**Cyc1 – Cytochrome c-1 in Rattus norvegicus**

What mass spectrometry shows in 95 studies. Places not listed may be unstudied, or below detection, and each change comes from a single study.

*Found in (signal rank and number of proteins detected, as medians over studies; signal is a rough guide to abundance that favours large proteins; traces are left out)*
- atrial cardiomyocytes	no. 65 of 4400 (1 study)
- cerebellar white matter	no. 100 of 4900 (1 study)
- cerebellum molecular layer	no. 110 of 5100 (1 study)
- kidney tubules	no. 130 of 5900 (1 study)
- heart	no. 120 of 4200 (9 studies, middle half 110 to 140)
- kidney	no. 180 of 6200 (4 studies, 140 to 380)
- glomerulus	no. 220 of 6200 (1 study)
- brain	no. 160 of 3300 (5 studies, 110 to 330)
- cardiomyocytes	no. 180 of 4000 (3 studies, 71 to 2600)
- cerebral cortex	no. 190 of 3900 (1 study)
- heart left ventricle	no. 190 of 3300 (5 studies, 68 to 460)
- spinal cord	no. 290 of 6700 (2 studies, 290 to 300)
- right ventricle	no. 270 of 5300 (1 study)
- left ventricle	no. 270 of 5400 (1 study)
- cochlea	no. 180 of 2000 (1 study)
- nucleus accumbens	no. 300 of 5900 (2 studies, 140 to 470)
- neocortex	no. 230 of 3300 (1 study)
- R28 cells	no. 280 of 4200 (1 study)
- medial amygdala	no. 300 of 4500 (1 study)
- tibialis anterior muscle	no. 110 of 640 (1 study)
- skeletal muscle	no. 270 of 3400 (1 study)
- cultured neuronal cells	no. 360 of 6300 (1 study)
- liver	no. 280 of 3500 (9 studies, middle half 230 to 610)
- hippocampus	no. 310 of 4200 (10 studies, middle half 220 to 380)
- submandibular gland	no. 340 of 4700 (1 study)
- spinal dorsal horn	no. 220 of 1700 (1 study)
- primary hepatocytes	no. 260 of 2200 (1 study)
- medial prefrontal cortex	no. 390 of 4500 (1 study)
- frontal cortex	no. 460 of 5800 (2 studies, 160 to 750)
- ovary	no. 300 of 2400 (1 study)
- PC12 cells	no. 380 of 3600 (1 study)
- left atrium	no. 520 of 5600 (1 study)
- right atrium	no. 530 of 5700 (1 study)
- testis	no. 480 of 4400 (2 studies, 260 to 690)
- trigeminal ganglion	no. 520 of 4800 (1 study)
- cortical neurons	no. 440 of 3300 (2 studies, 350 to 520)
- prostate	no. 530 of 3900 (1 study)
- ependymal cells	no. 300 of 1100 (1 study)
- cardiomyocyte-neuron co-culture	no. 480 of 2500 (1 study)
- lung	no. 860 of 7600 (2 studies, 520 to 1200)
- thymus	no. 610 of 3800 (1 study)
- INS-1E cells	no. 1000 of 10000 (1 study)
- biotube graft	no. 430 of 1600 (1 study)
- NR8383 cells	no. 840 of 6000 (1 study)
- colon	no. 470 of 1800 (1 study)
- cardiac fibroblasts	no. 610 of 2800 (1 study)
- plantaris muscle	no. 400 of 1100 (1 study)
- bone marrow mesenchymal stromal cells	no. 1100 of 7300 (1 study)
- liver microtissues	no. 420 of 880 (1 study)
- astrocytes	no. 910 of 3700 (1 study)
- Sertoli cells	no. 1100 of 4400 (1 study)
- primitive heart tube	no. 1400 of 7100 (1 study)
- spermatocytes	no. 1200 of 4300 (1 study)
- RCS cells	no. 1100 of 3400 (1 study)
- spermatids	no. 1300 of 4200 (1 study)
- neurointermediate lobe of pituitary	no. 1800 of 7400 (2 studies, 1600 to 1900)
- blood	no. 790 of 1400 (1 study)
- heart primordium	no. 2000 of 7200 (1 study)
- INS-1 cells	no. 1700 of 5000 (1 study)

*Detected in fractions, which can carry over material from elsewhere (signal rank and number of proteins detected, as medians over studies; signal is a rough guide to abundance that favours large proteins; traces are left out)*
- kidney, mitochondria	no. 19 of 810 (1 study)
- right ventricle, mitochondria	no. 60 of 2500 (1 study)
- heart, mitochondria	no. 51 of 790 (1 study)
- striatum, membranes	no. 140 of 2400 (1 study)
- INS-1E cells, nucleus	no. 440 of 9300 (1 study)
- hippocampus, synaptosomes	no. 220 of 2100 (1 study)
- frontal cortex, synaptosomes	no. 470 of 6700 (1 study)
- L6 myoblasts, membranes	no. 460 of 6200 (1 study)
- hippocampus, synaptoneurosomes	no. 370 of 3800 (1 study)
- INS-1E cells, membranes	no. 820 of 9300 (1 study)
- liver, microsomes	no. 650 of 5400 (1 study)

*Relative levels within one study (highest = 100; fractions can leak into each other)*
- right ventricle 100, left ventricle 79, right atrium 31, left atrium 26
- skeletal muscle 100, kidney 81, testis 29, lung 14
- brain 100, kidney 89, liver 49, testis 45
- fractions of INS-1E cells: nucleus 100, membranes 29, whole 23

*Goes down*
- supravalvar aortic stenosis vs sham control, both sedentary, in left ventricle myocardium of adult Wistar rats: 2.9× (n=10)

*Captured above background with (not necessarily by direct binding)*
- vinculin pull-down vs IgG control, in immunoprecipitates from cultured rat cardiomyocytes: quantified only in Vinculin IP (n=3)
- PDE2A2-mCherry pull-down vs mCherry alone, in RFP-Trap pull-downs from neonatal rat ventricular myocytes: 23× (n=3)

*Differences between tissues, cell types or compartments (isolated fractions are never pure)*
- brain vs liver, in Rattus norvegicus: 2.1× higher (n=3)
- cardiac fibroblasts vs cardiomyocytes, in Rattus norvegicus: 4.2× lower (n=3)
- defect callus with scaffold vs contralateral bone, diabetic rats, 21 days, in femoral bone tissue of rats: 1.5× higher (n=4)
- nucleus vs total lysate, in Rattus norvegicus INS-1E cells: 4× higher (n=3)
- kidney vs liver, in Rattus norvegicus: 1.7× higher (n=3)
- tubules vs glomeruli, after ex vivo perifusion, in Rattus norvegicus: 2.3× higher (n=3)
- left atrium vs left ventricle, in heart tissue of rats: 3× lower (n=3)
- lung vs kidney, in Rattus norvegicus: 5.9× lower (n=4)
- right atrium vs right ventricle, in heart tissue of rats: 3× lower (n=3)
- testis vs kidney, in Rattus norvegicus: 2.7× lower (n=4)